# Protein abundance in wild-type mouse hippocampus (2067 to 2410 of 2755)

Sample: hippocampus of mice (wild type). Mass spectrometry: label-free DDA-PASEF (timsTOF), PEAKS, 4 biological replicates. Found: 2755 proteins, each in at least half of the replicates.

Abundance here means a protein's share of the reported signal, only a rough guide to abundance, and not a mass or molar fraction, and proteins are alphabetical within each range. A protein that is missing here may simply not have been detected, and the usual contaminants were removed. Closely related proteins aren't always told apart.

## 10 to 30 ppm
1-acyl-sn-glycerol-3-phosphate acyltransferase gamma (Agpat3); Delta-aminolevulinic acid dehydratase (Alad); Atlastin-2 (Atl2); Calcium-transporting ATPase type 2C member 1 (Atp2c1); BolA-like protein 1 (Bola1); BRI3-binding protein (Bri3bp); Mitotic checkpoint protein BUB3 (Bub3); Copine-5 (Cpne5); DCN1-like protein 1 (Dcun1d1); Cytoplasmic dynein 1 light intermediate chain 2 (Dync1li2); Eukaryotic translation initiation factor 3 subunit G (Eif3g); Eukaryotic translation initiation factor 4 gamma 2 (Eif4g2); Elongator complex protein 1 (Elp1); Autotaxin (Enpp2); Exocyst complex component 3 (Exoc3); Constitutive coactivator of PPAR-gamma-like protein 1 (FAM120A); Golgi to ER traffic protein 4 homolog (Get4); Guanine nucleotide-binding protein subunit beta-4 (Gnb4); Hemopexin (Hpx); Keratin, type II cytoskeletal 8 (Krt8); U6 snRNA-associated Sm-like protein LSm8 (Lsm8); Mesencephalic astrocyte-derived neurotrophic factor (Manf); Acyl-coenzyme A thioesterase MBLAC2 (Mblac2).
Methylcrotonoyl-CoA carboxylase subunit alpha, mitochondrial (Mccc1); Mapk-regulated corepressor-interacting protein 1 (Mcrip1); Protein MIX23 (Mix23); Neudesin (Nenf); NAD(P) transhydrogenase, mitochondrial (Nnt); Nucleolar protein 3 (Nol3); Neuropilin-1 (Nrp1); Bis(5'-nucleosyl)-tetraphosphatase [asymmetrical] (Nudt2); Protein-arginine deiminase type-2 (Padi2); Peptidyl-glycine alpha-amidating monooxygenase (Pam); Poly [ADP-ribose] polymerase 1 (Parp1); [Pyruvate dehydrogenase (acetyl-transferring)] kinase isozyme 3, mitochondrial (Pdk3); GPI-anchor transamidase component PIGS (Pigs); Plexin-B1 (Plxnb1); cAMP-dependent protein kinase type I-beta regulatory subunit (Prkar1b); Phosphatidylserine synthase 1 (Ptdss1); Phosphatidylinositol 3,4,5-trisphosphate 3-phosphatase and dual-specificity protein phosphatase PTEN (Pten); Focal adhesion kinase 1 (Ptk2); Receptor-type tyrosine-protein phosphatase N2 (Ptprn2); Pyrroline-5-carboxylate reductase 3 (Pycr3); Ester hydrolase C11orf54 homolog (Q91V76); Ras-related protein Rab-31 (Rab31); RNA-binding protein 8A (Rbm8a).
Sec1 family domain-containing protein 1 (Scfd1); Signal peptidase complex catalytic subunit SEC11A (Sec11a); Band 3 anion transport protein (Slc4a1); Stromal membrane-associated protein 2 (Smap2); SPARC (Sparc); Serine/arginine-rich splicing factor 4 (Srsf4); Synaptotagmin-2 (Syt2); Serine/threonine-protein kinase TAO2 (Taok2); Transcription elongation regulator 1 (Tcerg1); Trafficking protein particle complex subunit 4 (Trappc4); Tripartite motif-containing protein 46 (Trim46); E3 ubiquitin-protein ligase TRIM9 (Trim9); Triple functional domain protein (Trio); Dolichyl-diphosphooligosaccharide--protein glycosyltransferase subunit TUSC3 (Tusc3); Ubiquitin-protein ligase E3A (Ube3a).

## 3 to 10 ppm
Acetyl-coenzyme A synthetase, cytoplasmic (Acss2); Actin-like protein 6B (Actl6b); Disintegrin and metalloproteinase domain-containing protein 11 (Adam11); Adenylate cyclase type 9 (Adcy9); Adipose-secreted signaling protein (Adissp); ADP-ribosylhydrolase ARH3 (Adprs); Afadin (Afdn); Protein argonaute-2 (Ago2); Putative adenosylhomocysteinase 3 (Ahcyl2); Aminoacyl tRNA synthase complex-interacting multifunctional protein 2 (Aimp2); Apical junction component 1 homolog (Ajm1); Adenylate kinase 2, mitochondrial (Ak2); 1,5-anhydro-D-fructose reductase (Akr1e2); Rabankyrin-5 (Ankfy1); Annexin A1 (Anxa1); Aquaporin-1 (Aqp1); Serine/threonine-protein kinase A-Raf (Araf); ADP-ribosylation factor GTPase-activating protein 2 (Arfgap2); Rho GTPase-activating protein 44 (Arhgap44).
ADP-ribosylation factor-like protein 2 (Arl2); cAMP-regulated phosphoprotein 19 (Arpp19); Aspartoacylase (Aspa); Outer mitochondrial transmembrane helix translocase (Atad1); Alpha-tubulin N-acetyltransferase 1 (Atat1); Ubiquitin-like-conjugating enzyme ATG3 (Atg3); Autophagy protein 5 (Atg5); Ubiquitin-like modifier-activating enzyme ATG7 (Atg7); Autophagy-related protein 9A (Atg9a); Probable phospholipid-transporting ATPase IIA (Atp9a); Bisphosphoglycerate mutase (Bpgm); Serine/threonine-protein kinase B-raf (Braf); eIF5-mimic protein 2 (Bzw1); Voltage-dependent P/Q-type calcium channel subunit alpha-1A (Cacna1a); Calmodulin-regulated spectrin-associated protein 2 (Camsap2); Calcium-regulated heat stable protein 1 (Carhsp1); Caspase-3 (Casp3); Caveolae-associated protein 1 (Cavin1); Carbonyl reductase [NADPH] 3 (Cbr3).
Chromobox protein homolog 5 (Cbx5); PAT complex subunit CCDC47 (Ccdc47); Cdc42 effector protein 4 (Cdc42ep4); Cadherin-11 (Cdh11); Centrosomal protein of 170 kDa protein B (Cep170b); Centrin-2 (Cetn2); Cilia- and flagella-associated protein 418 (Cfap418); Chromodomain-helicase-DNA-binding protein 4 (Chd4); Chitinase domain-containing protein 1 (Chid1); Charged multivesicular body protein 6 (Chmp6); Muscarinic acetylcholine receptor M1 (Chrm1); Chromatin target of PRMT1 protein (Chtop); Anamorsin (Ciapin1); Chloride intracellular channel protein 1 (Clic1); ATP-dependent Clp protease proteolytic subunit, mitochondrial (Clpp); Calsyntenin-1 (Clstn1); Clavesin-2 (Clvs2); Carboxymethylenebutenolidase homolog (Cmbl); Protein canopy homolog 3 (Cnpy3).
Catechol O-methyltransferase (Comt); Coatomer subunit gamma-1 (Copg1); Coatomer subunit gamma-2 (Copg2); Coronin-7 (Coro7); Cleavage and polyadenylation specificity factor subunit 6 (Cpsf6); Carnitine O-acetyltransferase (Crat); Casein kinase I isoform alpha (Csnk1a1); Casein kinase I isoform delta (Csnk1d); Procathepsin L (Ctsl); CXXC motif containing zinc binding protein (Czib); Neuronal migration protein doublecortin (Dcx); ATP-dependent RNA helicase DDX42 (Ddx42); Diacylglycerol kinase iota (Dgki); Dehydrogenase/reductase SDR family member 4 (Dhrs4); DnaJ homolog subfamily B member 2 (Dnajb2); Dedicator of cytokinesis protein 9 (Dock9); Dolichol-phosphate mannosyltransferase subunit 1 (Dpm1); Dynein light chain Tctex-type 3 (Dynlt3); Ethylmalonyl-CoA decarboxylase (Echdc1).
Enhancer of mRNA-decapping protein 4 (Edc4); Ephrin-B3 (Efnb3); Eukaryotic translation initiation factor 3 subunit H (Eif3h); Eukaryotic translation initiation factor 3 subunit K (Eif3k); Eukaryotic initiation factor 4A-III (Eif4a3); Eukaryotic translation initiation factor 4B (Eif4b); EARP and GARP complex-interacting protein 1 (Eipr1); ER membrane protein complex subunit 3 (Emc3); ER membrane protein complex subunit 8 (Emc8); Emerin (Emd); Echinoderm microtubule-associated protein-like 1 (Eml1); Ephrin type-B receptor 3 (Ephb3); ELKS/Rab6-interacting/CAST family member 1 (Erc1); ERI1 exoribonuclease 3 (Eri3); Endoplasmic reticulum metallopeptidase 1 (Ermp1); Exocyst complex component 2 (Exoc2); Exocyst complex component 4 (Exoc4); Exocyst complex component 6B (Exoc6b); Protein FAM136A (Fam136a).
Soluble lamin-associated protein of 75 kDa (Fam169a); Peptidyl-prolyl cis-trans isomerase FKBP1B (Fkbp1b); Peptidyl-prolyl cis-trans isomerase FKBP5 (Fkbp5); Formin-like protein 1 (Fmnl1); FXYD domain-containing ion transport regulator 7 (Fxyd7); Gamma-aminobutyric acid receptor-associated protein-like 1 (Gabarapl1); Gamma-aminobutyric acid receptor subunit beta-2 (Gabrb2); UDP-glucose 4-epimerase (Gale); Lysosomal acid glucosylceramidase (Gba1); GDP-L-fucose synthase (Gfus); ADP-ribosylation factor-binding protein GGA3 (Gga3); Glucose-induced degradation protein 8 homolog (Gid8); PDZ domain-containing protein GIPC1 (Gipc1); Guanine nucleotide-binding protein subunit alpha-14 (Gna14); Guanine nucleotide-binding protein G(olf) subunit alpha (Gnal); Glucosamine-6-phosphate deaminase 2 (Gnpda2); Glutamate receptor ionotropic, NMDA 2A (Grin2a); Metabotropic glutamate receptor 1 (Grm1); Glutathione S-transferase kappa 1 (Gstk1).
Maleylacetoacetate isomerase (Gstz1); Guanylate kinase (Guk1); Host cell factor 1 (Hcfc1); 5'-deoxynucleotidase HDDC2 (Hddc2); Beta-hexosaminidase subunit alpha (Hexa); Huntingtin-interacting protein 1-related protein (Hip1r); Heterogeneous nuclear ribonucleoprotein U-like protein 1 (Hnrnpul1); Protein Hook homolog 3 (Hook3); (3R)-3-hydroxyacyl-CoA dehydrogenase (Hsd17b8); E3 ubiquitin-protein ligase HUWE1 (Huwe1); Hyccin 2 (Hycc2); Interleukin enhancer-binding factor 3 (Ilf3); Immunity-related GTPase family Q protein (Irgq); Iron-sulfur cluster assembly enzyme ISCU (Iscu); Isochorismatase domain-containing protein 2A (Isoc2a); IST1 homolog (Ist1); Integrin alpha-V (Itgav); Mast/stem cell growth factor receptor Kit (Kit); Kinesin light chain 2 (Klc2).
Importin subunit alpha-5 (Kpna1); Kinase suppressor of Ras 1 (Ksr1); Galectin-1 (Lgals1); Lethal(2) giant larvae protein homolog 1 (Llgl1); Vesicular integral-membrane protein VIP36 (Lman2); Leucyl-cystinyl aminopeptidase (Lnpep); Endoplasmic reticulum junction formation protein lunapark (Lnpk); Leucine-rich repeat-containing protein 4B (Lrrc4b); Ly-6/neurotoxin-like protein 1 (Lynx1); Leucine zipper transcription factor-like protein 1 (Lztfl1); Core histone macro-H2A.2 (Macroh2a2); MAP7 domain-containing protein 2 (Map7d2); Mitogen-activated protein kinase 10 (Mapk10); Matrilin-4 (Matn4); NAD-dependent malic enzyme, mitochondrial (Me2); Methionine aminopeptidase 2 (Metap2); Calcium uptake protein 1, mitochondrial (Micu1); Membrane protein MLC1 (Mlc1); Myeloid leukemia factor 2 (Mlf2).
Corrinoid adenosyltransferase MMAB (Mmab); Mannosyl-oligosaccharide glucosidase (Mogs); Protein MON2 homolog (Mon2); 55 kDa erythrocyte membrane protein (Mpp1); Ribosome-recycling factor, mitochondrial (Mrrf); NADH-ubiquinone oxidoreductase chain 2 (mt-Nd2); Metallothionein-2 (Mt2); Myotubularin-related protein 9 (Mtmr9); Serine/threonine-protein kinase mTOR (Mtor); Diphosphomevalonate decarboxylase (Mvd); Myosin light chain kinase, smooth muscle (Mylk); NAD kinase 2, mitochondrial (Nadk2); Alpha-N-acetylgalactosaminidase (Naga); N-acetyl-D-glucosamine kinase (Nagk); Cytoplasmic protein NCK2 (Nck2); BOS complex subunit NCLN (Ncln); Nuclear distribution protein nudE-like 1 (Ndel1); NADH dehydrogenase [ubiquinone] 1 alpha subcomplex assembly factor 2 (Ndufaf2); N-terminal EF-hand calcium-binding protein 1 (Necab1).
Cysteine desulfurase (Nfs1); Ephexin-1 (Ngef); Deaminated glutathione amidase (Nit1); Nucleoside diphosphate kinase 3 (Nme3); Nitric oxide synthase 1 (Nos1); RNA-binding protein Nova-2 (Nova2); Nardilysin (Nrdc); Netrin-G2 (Ntng2); Nuclear ubiquitous casein and cyclin-dependent kinase substrate 1 (Nucks1); Cleavage and polyadenylation specificity factor subunit 5 (Nudt21); ADP-ribose pyrophosphatase, mitochondrial (Nudt9); Protein O-GlcNAcase (Oga); Oxysterol-binding protein-related protein 6 (Osbpl6); Serine/threonine-protein kinase OSR1 (Oxsr1); Serine/threonine-protein kinase PAK 3 (Pak3); Poly(rC)-binding protein 3 (Pcbp3); Ethanolamine-phosphate cytidylyltransferase (Pcyt2); [Pyruvate dehydrogenase (acetyl-transferring)] kinase isozyme 2, mitochondrial (Pdk2); Phosphoribosylformylglycinamidine synthase (Pfas).
Presequence protease, mitochondrial (Pitrm1); Plakophilin-4 (Pkp4); Plasminogen receptor (KT) (Plgrkt); Mitochondrial-processing peptidase subunit alpha (Pmpca); Polymerase delta-interacting protein 2 (Poldip2); Protein phosphatase 1B (Ppm1b); Protein phosphatase 1 regulatory subunit 12B (Ppp1r12b); Serine/threonine-protein phosphatase 2A 55 kDa regulatory subunit B delta isoform (Ppp2r2d); Serine/threonine-protein phosphatase 4 catalytic subunit (Ppp4c); Serine/threonine-protein phosphatase 6 regulatory subunit 2 (Ppp6r2); Prickle-like protein 2 (Prickle2); 5'-AMP-activated protein kinase subunit gamma-2 (Prkag2); Proline dehydrogenase 1, mitochondrial (Prodh); Phosphoribosyl pyrophosphate synthase-associated protein 1 (Prpsap1); PH and SEC7 domain-containing protein 1 (Psd); Proteasome activator complex subunit 2 (Psme2); Proteasome activator complex subunit 3 (Psme3); Small ribosomal subunit protein mS39 (Ptcd3); Prostaglandin E synthase 2 (Ptges2).
Receptor-type tyrosine-protein phosphatase gamma (Ptprg); Ras-related protein Rab-39B (Rab39b); RNA-binding protein Raly (Raly); Rap guanine nucleotide exchange factor 4 (Rapgef4); Histone-binding protein RBBP7 (Rbbp7); Regulator of G-protein signaling 10 (Rgs10); RIMS-binding protein 2 (Rimbp2); Ras and Rab interactor 1 (Rin1); Regulator of microtubule dynamics protein 1 (Rmdn1); Regulator of microtubule dynamics protein 3 (Rmdn3); Small ribosomal subunit protein uS19 (Rps15); RWD domain-containing protein 1 (Rwdd1); Spliceosome associated factor 3, U4/U6 recycling protein (Sart3); Myotubularin-related protein 13 (Sbf2); Short coiled-coil protein (Scoc); Secernin-3 (Scrn3); Epimerase family protein SDR39U1 (Sdr39u1); SEC23-interacting protein (Sec23ip); Protein transport protein Sec61 subunit beta (Sec61b).
Alpha-1-antitrypsin 1-4 (Serpina1d); Splicing factor 1 (Sf1); Small glutamine-rich tetratricopeptide repeat-containing protein beta (Sgtb); SH3 domain-binding glutamic acid-rich-like protein 2 (Sh3bgrl2); Endophilin-A3 (Sh3gl3); SH3 and multiple ankyrin repeat domains protein 3 (Shank3); Protein shisa-7 (Shisa7); Serine hydroxymethyltransferase, mitochondrial (Shmt2); Signal-induced proliferation-associated 1-like protein 1 (Sipa1l1); Mitochondrial nicotinamide adenine dinucleotide transporter SLC25A51 (Slc25a51); Probable proton-coupled zinc antiporter SLC30A3 (Slc30a3); Choline transporter-like protein 2 (Slc44a2); Sphingomyelin phosphodiesterase 3 (Smpd3); Spermine synthase (Sms); U2 small nuclear ribonucleoprotein A' (Snrpa1); Small nuclear ribonucleoprotein Sm D1 (Snrpd1); Small nuclear ribonucleoprotein G (Snrpg); Alpha-1-syntrophin (Snta1); Sorting nexin-5 (Snx5).
Sorbitol dehydrogenase (Sord); Signal recognition particle subunit SRP54 (Srp54); Serrate RNA effector molecule homolog (Srrt); Serine/arginine-rich splicing factor 6 (Srsf6); Somatostatin (Sst); Syntaxin-6 (Stx6); Small VCP/p97-interacting protein (Svip); Synapse-associated protein 1 (Syap1); Synapsin-3 (Syn3); Threonine--tRNA ligase 2, cytoplasmic (Tars3); Tubulin-specific chaperone D (Tbcd); Thyroid hormone receptor-associated protein 3 (Thrap3); Mitochondrial import inner membrane translocase subunit Tim10 B (Timm10b); Mitochondrial import inner membrane translocase subunit Tim23 (Timm23); Tight junction protein 1 (Tjp1); Triokinase/FMN cyclase (Tkfc); Transmembrane protein 11, mitochondrial (Tmem11); Thioredoxin-related transmembrane protein 1 (Tmx1); Protein disulfide-isomerase TMX3 (Tmx3).
Transportin-1 (Tnpo1); Transportin-3 (Tnpo3); DNA topoisomerase 1 (Top1); Tropomyosin alpha-4 chain (Tpm4); Trafficking protein particle complex subunit 10 (Trappc10); Thioredoxin domain-containing protein 12 (Txndc12); Thioredoxin domain-containing protein 5 (Txndc5); Ubiquitin-like modifier-activating enzyme 6 (Uba6); Ubiquitin-like protein 4A (Ubl4a); UBX domain-containing protein 6 (Ubxn6); Uroporphyrinogen decarboxylase (Urod); Vesicle-associated membrane protein 1 (Vamp1); Vesicle-associated membrane protein 3 (Vamp3); Vascular cell adhesion protein 1 (Vcam1); von Willebrand factor A domain-containing protein 5A (Vwa5a); Actin-binding protein WASF3 (Wasf3); Y-box-binding protein 1 (Ybx1).